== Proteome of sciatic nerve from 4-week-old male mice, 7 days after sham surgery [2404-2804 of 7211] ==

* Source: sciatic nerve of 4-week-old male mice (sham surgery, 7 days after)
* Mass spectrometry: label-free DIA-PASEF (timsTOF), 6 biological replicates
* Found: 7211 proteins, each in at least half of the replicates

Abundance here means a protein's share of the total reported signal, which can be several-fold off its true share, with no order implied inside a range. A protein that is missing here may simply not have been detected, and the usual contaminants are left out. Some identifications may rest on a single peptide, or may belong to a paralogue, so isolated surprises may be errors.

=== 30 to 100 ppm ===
Gene name	Protein name
Abcc1	Multidrug resistance-associated protein 1
Abcg2	Broad substrate specificity ATP-binding cassette transporter ABCG2
Abhd16a	Phosphatidylserine lipase ABHD16A
Acbd3	Golgi resident protein GCP60
Acsf2	Medium-chain acyl-CoA ligase ACSF2, mitochondrial
Acy1	Aminoacylase-1
Adh1	Alcohol dehydrogenase 1
Adpgk	ADP-dependent glucokinase
Agrn	Agrin
Ahcyl2	Putative adenosylhomocysteinase 3
Aif1l	Allograft inflammatory factor 1-like
Alg2	Alpha-1,3/1,6-mannosyltransferase ALG2
Alg5	Dolichyl-phosphate beta-glucosyltransferase
Alkbh3	Alpha-ketoglutarate-dependent dioxygenase alkB homolog 3
Ambp	Protein AMBP
Antxr2	Anthrax toxin receptor 2
Aox3/Xdh	Aldehyde oxidase 3
Apoa2	Apolipoprotein A-II
App	Amyloid-beta precursor protein
Araf	Serine/threonine-protein kinase A-Raf
Arfgap1	ADP-ribosylation factor GTPase-activating protein 1
Arhgef1	Rho guanine nucleotide exchange factor 1
Arhgef7	Rho guanine nucleotide exchange factor 7
Arih1	E3 ubiquitin-protein ligase ARIH1
Armc1	Armadillo repeat-containing protein 1
Atg4b	Cysteine protease ATG4B
Atg5	Autophagy protein 5
Atp6v1f	V-type proton ATPase subunit F
Bag1	BAG family molecular chaperone regulator 1
Bag3	BAG family molecular chaperone regulator 3
Bcl2l13	Bcl-2-like protein 13
Bclaf1	Bcl-2-associated transcription factor 1
Bicd1/Bicd2	Protein bicaudal D homolog 1
Bnip1	Vesicle transport protein SEC20
Bola2	BolA-like protein 2
Bri3bp	BRI3-binding protein
Brsk2	Serine/threonine-protein kinase BRSK2
Cadps	Calcium-dependent secretion activator 1
Casp3	Caspase-3
Casp8	Caspase-8
Cd109	CD109 antigen
Cd248	Endosialin
Cd93	Complement component C1q receptor
Cdc5l	Cell division cycle 5-like protein
Cdkn1b	Cyclin-dependent kinase inhibitor 1B
Ceacam1	Cell adhesion molecule CEACAM1
Cept1	Choline/ethanolaminephosphotransferase 1
Cercam	Inactive glycosyltransferase 25 family member 3
Ces1d	Carboxylesterase 1D
Cfdp1	Craniofacial development protein 1
Cggbp1	CGG triplet repeat-binding protein 1
Chd4	Chromodomain-helicase-DNA-binding protein 4
Chmp1b2	Charged multivesicular body protein 1B2
Chmp2b	Charged multivesicular body protein 2b
Clybl	Citramalyl-CoA lyase, mitochondrial
Cnbp	CCHC-type zinc finger nucleic acid binding protein
Cnot1	CCR4-NOT transcription complex subunit 1
Cnot8	CCR4-NOT transcription complex subunit 8
Cnpy4	Protein canopy homolog 4
Cntn2	Contactin-2
Col16a1	Collagen alpha-1(XVI) chain
Commd3	COMM domain-containing protein 3
Cplx1	Complexin-1
Cpn1	Carboxypeptidase N catalytic chain
Cpped1	Serine/threonine-protein phosphatase CPPED1
Crabp2	Cellular retinoic acid-binding protein 2
Crat	Carnitine O-acetyltransferase
Creld1	Protein disulfide isomerase Creld1
Cryz	Quinone oxidoreductase
Csf1r	Macrophage colony-stimulating factor 1 receptor
Ctbp2	C-terminal-binding protein 2
Ctbs	Di-N-acetylchitobiase
Cybc1	Cytochrome b-245 chaperone 1
Cyp20a1	Cytochrome P450 20A1
Dcaf7	DDB1- and CUL4-associated factor 7
Dclk2	Serine/threonine-protein kinase DCLK2
Dcun1d1	DCN1-like protein 1
Ddi2	Protein DDI1 homolog 2
Ddrgk1	DDRGK domain-containing protein 1
Ddx19a	ATP-dependent RNA helicase DDX19A
Dffa	DNA fragmentation factor subunit alpha
Dguok	Deoxyguanosine kinase, mitochondrial
Dhcr24	Delta(24)-sterol reductase
Dhdh	Trans-1,2-dihydrobenzene-1,2-diol dehydrogenase
Dhrs4	Dehydrogenase/reductase SDR family member 4
Dhrs7b	Dehydrogenase/reductase SDR family member 7B
Diaph2	Protein diaphanous homolog 2
Dip2b	Disco-interacting protein 2 homolog B
Diras1	GTP-binding protein Di-Ras1
Dis3l2	DIS3-like exonuclease 2
Dnajb1	DnaJ homolog subfamily B member 1
Dpm3	Dolichol-phosphate mannosyltransferase subunit 3
Dr1	Protein Dr1
Ear2	Eosinophil cationic protein 2
Ebna1bp2	Probable rRNA-processing protein EBP2
Ecpas	Proteasome adapter and scaffold protein ECM29
Efemp2	EGF-containing fibulin-like extracellular matrix protein 2
Efnb1	Ephrin-B1
Eif4g2	Eukaryotic translation initiation factor 4 gamma 2
Eif5b	Eukaryotic translation initiation factor 5B
Elp3	Elongator complex protein 3
Emb	Embigin
Emc2	ER membrane protein complex subunit 2
Emc7	Endoplasmic reticulum membrane protein complex subunit 7
Emc8	ER membrane protein complex subunit 8
Enoph1	Enolase-phosphatase E1
Enpp1	Ectonucleotide pyrophosphatase/phosphodiesterase family member 1
Epb41l1	Band 4.1-like protein 1
Ephx2	Bifunctional epoxide hydrolase 2
Epn1/Epn3	Epsin-1
Erap1	Endoplasmic reticulum aminopeptidase 1
Erc1/Erc2	ELKS/Rab6-interacting/CAST family member 1
Eri3	ERI1 exoribonuclease 3
Exoc3	Exocyst complex component 3
F12	Coagulation factor XII
Fa2h	Fatty acid 2-hydroxylase
Fads1	Acyl-CoA (8-3)-desaturase
Fam162a	Protein FAM162A
Fam177a1	Protein FAM177A1
Fam98a	Protein FAM98A
Fam98b	Protein FAM98B
Farp1	FERM, ARHGEF and pleckstrin domain-containing protein 1
Fkbp5	Peptidyl-prolyl cis-trans isomerase FKBP5
Flii	Protein flightless-1 homolog
Fubp1	Far upstream element-binding protein 1
G3bp2	Ras GTPase-activating protein-binding protein 2
Gabarapl1	Gamma-aminobutyric acid receptor-associated protein-like 1
Gap43	Neuromodulin
Gatd1	Glutamine amidotransferase-like class 1 domain-containing protein 1
Gba1	Lysosomal acid glucosylceramidase
Gbp1/Gbp2	Guanylate-binding protein 1
Gca	Grancalcin
Gclc	Glutamate--cysteine ligase catalytic subunit
Gcn1	Stalled ribosome sensor GCN1
Gdap1l1	Ganglioside-induced differentiation-associated protein 1-like 1
Gdpd1	Lysophospholipase D GDPD1
Gfm1	Elongation factor G, mitochondrial
Gmpr2	GMP reductase 2
Gnb4	Guanine nucleotide-binding protein subunit beta-4
Gnpnat1	Glucosamine 6-phosphate N-acetyltransferase
Golga7	Golgin subfamily A member 7
Golph3	Golgi phosphoprotein 3
Gpnmb	Transmembrane glycoprotein NMB
Grhpr	Glyoxylate reductase/hydroxypyruvate reductase
Gsk3a/Gsk3b	Glycogen synthase kinase-3 alpha
Gskip	GSK3B-interacting protein
Gtf2i	General transcription factor II-I
Hdac1/Hdac2	Histone deacetylase 1
Hebp2	Heme-binding protein 2
Hepacam	Hepatic and glial cell adhesion molecule
Hint2	Adenosine 5'-monophosphoramidase HINT2
Hp	Haptoglobin
Hsdl2	Hydroxysteroid dehydrogenase-like protein 2
Htra2	Serine protease HTRA2, mitochondrial
Ifit1	Antiviral innate immune response effector IFIT1
Ifit3	Interferon-induced protein with tetratricopeptide repeats 3
Igf2r	Cation-independent mannose-6-phosphate receptor
Il6st	Interleukin-6 receptor subunit beta
Inf2	Inverted formin-2
Ipo9	Importin-9
Irgm1	Immunity-related GTPase family M protein 1
Itfg1	T-cell immunomodulatory protein
Itga2	Integrin alpha-2
Itpr2/Itpr3	Inositol 1,4,5-trisphosphate-gated calcium channel ITPR2
Kcna1	Potassium voltage-gated channel subfamily A member 1
Kirrel1	Kin of IRRE-like protein 1
Krtcap2	Dolichyl-diphosphooligosaccharide--protein glycosyltransferase subunit KCP2
L2hgdh	L-2-hydroxyglutarate dehydrogenase, mitochondrial
Lamtor3	Ragulator complex protein LAMTOR3
Larp7	La-related protein 7
Lclat1	Lysocardiolipin acyltransferase 1
Lifr	Leukemia inhibitory factor receptor
Lipe	Hormone-sensitive lipase
Lnpep	Leucyl-cystinyl aminopeptidase
Lnpk	Endoplasmic reticulum junction formation protein lunapark
Lpcat3	Lysophospholipid acyltransferase 5
Lrrc47	Leucine-rich repeat-containing protein 47
Lrsam1	E3 ubiquitin-protein ligase LRSAM1
Lsm12	Protein LSM12
Lsm7	U6 snRNA-associated Sm-like protein LSm7
Lsm8	U6 snRNA-associated Sm-like protein LSm8
Luc7l3	Luc7-like protein 3
Lypla2	Acyl-protein thioesterase 2
Lztfl1	Leucine zipper transcription factor-like protein 1
Man2a1	Alpha-mannosidase 2
Man2b1	Lysosomal alpha-mannosidase
Manf	Mesencephalic astrocyte-derived neurotrophic factor
Map2k2	Dual specificity mitogen-activated protein kinase kinase 2
Mapk9	Mitogen-activated protein kinase 9
Mars1	Methionine--tRNA ligase, cytoplasmic
Mbl1	Mannose-binding protein A
Mboat7	Membrane-bound acylglycerophosphatidylinositol O-acyltransferase MBOAT7
Mcee	Methylmalonyl-CoA epimerase, mitochondrial
Mcu	Calcium uniporter protein, mitochondrial
Metap2	Methionine aminopeptidase 2
Mfsd10	Major facilitator superfamily domain-containing protein 10
Mien1	Migration and invasion enhancer 1
Mmp14	Matrix metalloproteinase-14
Mmut	Methylmalonyl-CoA mutase, mitochondrial
Mpc1	Mitochondrial pyruvate carrier 1
Mrpl51	Large ribosomal subunit protein mL51
Mrps36	
Msra	Mitochondrial peptide methionine sulfoxide reductase
Mta2	Metastasis-associated protein MTA2
Mtco1	Cytochrome c oxidase subunit 1
Mtmr9	Myotubularin-related protein 9
Mtx2	Metaxin-2
Mybpc2	Myosin-binding protein C, fast-type
Myd88	Myeloid differentiation primary response protein MyD88
Mydgf	Myeloid-derived growth factor
Myh3/Myh4	Myosin-3
Myo6	Unconventional myosin-VI
Naa50	N-alpha-acetyltransferase 50
Naaa	N-acylethanolamine-hydrolyzing acid amidase
Naprt	Nicotinate phosphoribosyltransferase
Nck1	SH2/SH3 adapter protein Nck1
Ncln	BOS complex subunit NCLN
Ndrg4	Protein NDRG4
Ndufa6	NADH dehydrogenase [ubiquinone] 1 alpha subcomplex subunit 6
Ndufa7	NADH dehydrogenase [ubiquinone] 1 alpha subcomplex subunit 7
Ndufb2	NADH dehydrogenase [ubiquinone] 1 beta subcomplex subunit 2, mitochondrial
Nfix	Nuclear factor 1 X-type
Nherf2	Na(+)/H(+) exchange regulatory cofactor NHE-RF2
Nhlrc2	NHL repeat-containing protein 2
Nln	Neurolysin, mitochondrial
Nlrx1	NLR family member X1
Nop58	Nucleolar protein 58
Npepl1	Probable aminopeptidase NPEPL1
Nt5e	5'-nucleotidase
Pafah1b3	Platelet-activating factor acetylhydrolase IB subunit alpha1
Paip1	Polyadenylate-binding protein-interacting protein 1
Palld	Palladin
Papss2	Bifunctional 3'-phosphoadenosine 5'-phosphosulfate synthase 2
Pcna	Proliferating cell nuclear antigen
Pcp4	Calmodulin regulator protein PCP4
Pcp4l1	Purkinje cell protein 4-like protein 1
Pcsk1n	ProSAAS
Pdgfra	Platelet-derived growth factor receptor alpha
Pdgfrb	Platelet-derived growth factor receptor beta
Pdlim4	PDZ and LIM domain protein 4
Pef1	Peflin
Pf4	Platelet factor 4
Pfas	Phosphoribosylformylglycinamidine synthase
Pfdn2	Prefoldin subunit 2
Pgm2	Phosphopentomutase
Phlda3	Pleckstrin homology-like domain family A member 3
Phldb1	Pleckstrin homology-like domain family B member 1
Phyhip/Phyhipl	Phytanoyl-CoA hydroxylase-interacting protein
Pi16	Peptidase inhibitor 16
Pik3r4	Phosphoinositide 3-kinase regulatory subunit 4
Pip4k2b	Phosphatidylinositol 5-phosphate 4-kinase type-2 beta
Plekha7	Pleckstrin homology domain-containing family A member 7
Plekhf1	Pleckstrin homology domain-containing family F member 1
Plgrkt	Plasminogen receptor (KT)
Plxnb2	Plexin-B2
Pml	Protein PML
Pmm1	Phosphomannomutase 1
Podn	Podocan
Poglut1	Protein O-glucosyltransferase 1
Poldip2	Polymerase delta-interacting protein 2
Pon2	Serum paraoxonase/arylesterase 2
Preb	Guanine nucleotide-exchange factor SEC12
Prkg1	cGMP-dependent protein kinase 1
Prpsap2	Phosphoribosyl pyrophosphate synthase-associated protein 2
Psmb9	
Psph	Phosphoserine phosphatase
Ptp4a1/Ptp4a2	Protein tyrosine phosphatase type IVA 1
Ptpdc1	Protein tyrosine phosphatase domain-containing protein 1
Ptpn23	Tyrosine-protein phosphatase non-receptor type 23
Ptprc	Receptor-type tyrosine-protein phosphatase C
Ptprf	Receptor-type tyrosine-protein phosphatase F
Ptrh2	Peptidyl-tRNA hydrolase 2, mitochondrial
Pttg1ip	Pituitary tumor-transforming gene 1 protein-interacting protein
Pycr3	Pyrroline-5-carboxylate reductase 3
Rab12	Ras-related protein Rab-12
Rab23	Ras-related protein Rab-23
Rab29/Rab32/Rab38	Ras-related protein Rab-7L1
Rab3d	Ras-related protein Rab-3D
Rab4a/Rab4b	Ras-related protein Rab-4A
Rabep1	Rab GTPase-binding effector protein 1
Rabgef1	Rab5 GDP/GTP exchange factor
Rabif	Guanine nucleotide exchange factor MSS4
Rabl6	Rab-like protein 6
Rad21	Double-strand-break repair protein rad21 homolog
Rai14	Ankycorbin
Rangap1	Ran GTPase-activating protein 1
Rbbp7	Histone-binding protein RBBP7
Rgs10	Regulator of G-protein signaling 10
Rhobtb3	Rho-related BTB domain-containing protein 3
Rmdn3	Regulator of microtubule dynamics protein 3
Rnf213	E3 ubiquitin-protein ligase RNF213
Rp2	Protein XRP2
Rpl22l1	Ribosomal protein eL22-like 1
Rpl39	Large ribosomal subunit protein eL39
Rprd1b	Regulation of nuclear pre-mRNA domain-containing protein 1B
Rragc/Rragd	Ras-related GTP-binding protein C
Rsl1d1	Ribosomal L1 domain-containing protein 1
Sap18	Histone deacetylase complex subunit SAP18
Sash1	SAM and SH3 domain-containing protein 1
Scamp4	Secretory carrier-associated membrane protein 4
Scara5	Scavenger receptor class A member 5
Scd1	Acyl-CoA desaturase 1
Scrn2	Secernin-2
Scrn3	Secernin-3
Sdf2	Stromal cell-derived factor 2
Sec63	Translocation protein SEC63 homolog
Serpina10	Protein Z-dependent protease inhibitor
Serpina3m	Serine protease inhibitor A3M
Sf1	Splicing factor 1
Sf3a3	Splicing factor 3A subunit 3
Sfrp5	Secreted frizzled-related protein 5
Sh3kbp1	SH3 domain-containing kinase-binding protein 1
Slc25a22	Mitochondrial glutamate carrier 1
Slmap	Sarcolemmal membrane-associated protein
Sltm	SAFB-like transcription modulator
Smarca5	SWI/SNF-related matrix-associated actin-dependent regulator of chromatin subfamily A member 5
Smyd2	N-lysine methyltransferase SMYD2
Snf8	Vacuolar-sorting protein SNF8
Snu13	NHP2-like protein 1
Sorcs2	VPS10 domain-containing receptor SorCS2
Srp54	Signal recognition particle subunit SRP54
Srr	Serine racemase
Srrm1	Serine/arginine repetitive matrix protein 1
Srrm2	Serine/arginine repetitive matrix protein 2
Srrt	Serrate RNA effector molecule homolog
Ssbp1	Single-stranded DNA-binding protein, mitochondrial
Ssrp1	FACT complex subunit SSRP1
Stab1	Stabilin-1
Stat5a/Stat5b	Signal transducer and activator of transcription 5A
Stim1	Stromal interaction molecule 1
Strn	Striatin
Strn3	Striatin-3
Stub1	E3 ubiquitin-protein ligase CHIP
Stx8	Syntaxin-8
Stxbp2	Syntaxin-binding protein 2
Syne1	Nesprin-1
Syngr2	Synaptogyrin-2
Tab1	TGF-beta-activated kinase 1 and MAP3K7-binding protein 1
Taok1	Serine/threonine-protein kinase TAO1
Tap1	Antigen peptide transporter 1
Tapbp	Tapasin
Tbc1d10b	TBC1 domain family member 10B
Tbc1d17	TBC1 domain family member 17
Tbc1d9b	TBC1 domain family member 9B
Tbl2	Transducin beta-like protein 2
Tes	Testin
Tgfbr2	TGF-beta receptor type-2
Thbd	Thrombomodulin
Thbs1	Thrombospondin-1
Thbs2	Thrombospondin-2
Them6	Protein THEM6
Thrap3	Thyroid hormone receptor-associated protein 3
Tigar	Fructose-2,6-bisphosphatase TIGAR
Timm23	Mitochondrial import inner membrane translocase subunit Tim23
Timm44	Mitochondrial import inner membrane translocase subunit TIM44
Tm7sf2	Delta(14)-sterol reductase TM7SF2
Tm9sf4	Transmembrane 9 superfamily member 4
Tma7	Translation machinery-associated protein 7
Tmx2	Thioredoxin-related transmembrane protein 2
Tnc	Tenascin
Tnks1bp1	182 kDa tankyrase-1-binding protein
Top2b	DNA topoisomerase 2-beta
Tppp2/Tppp3	Tubulin polymerization-promoting protein family member 2
Tpsb2	Tryptase beta-2
Trappc5	Trafficking protein particle complex subunit 5
Trim2	Tripartite motif-containing protein 2
Trim25	E3 ubiquitin/ISG15 ligase TRIM25
Trip10	Cdc42-interacting protein 4
Trmt112	Multifunctional methyltransferase subunit TRM112-like protein
Tsfm	Elongation factor Ts, mitochondrial
Tspan8	Tetraspanin-8
Tsr2	Pre-rRNA-processing protein TSR2 homolog
Tst	Thiosulfate sulfurtransferase
Tuba8	Tubulin alpha-8 chain
Twf2	Twinfilin-2
Txn2	Thioredoxin, mitochondrial
Ube3c	Ubiquitin-protein ligase E3C
Ubfd1	Ubiquitin domain-containing protein UBFD1
Ublcp1	Ubiquitin-like domain-containing CTD phosphatase 1
Ubtf	Nucleolar transcription factor 1
Ubxn6	UBX domain-containing protein 6
Ufl1	E3 UFM1-protein ligase 1
Ufm1	Ubiquitin-fold modifier 1
Ugt1a7	UDP-glucuronosyltransferase 1A7
Usp15	Ubiquitin carboxyl-terminal hydrolase 15
Usp48	Ubiquitin carboxyl-terminal hydrolase 48
Vac14	Protein VAC14 homolog
Vbp1	Prefoldin subunit 3
Vma21	Vacuolar ATPase assembly integral membrane protein Vma21
Vps13c	Intermembrane lipid transfer protein VPS13C
Vps26c	Vacuolar protein sorting-associated protein 26C
Vps36	Vacuolar protein-sorting-associated protein 36
Vps37a	Vacuolar protein sorting-associated protein 37A
Vta1	Vacuolar protein sorting-associated protein VTA1 homolog
Vwf	von Willebrand factor
Washc4	WASH complex subunit 4
Wasl	Actin nucleation-promoting factor WASL
Wdr48	WD repeat-containing protein 48
Wipi1	WD repeat domain phosphoinositide-interacting protein 1
Ythdf1/Ythdf2/Ythdf3	YTH domain-containing family protein 1
Znf207	BUB3-interacting and GLEBS motif-containing protein ZNF207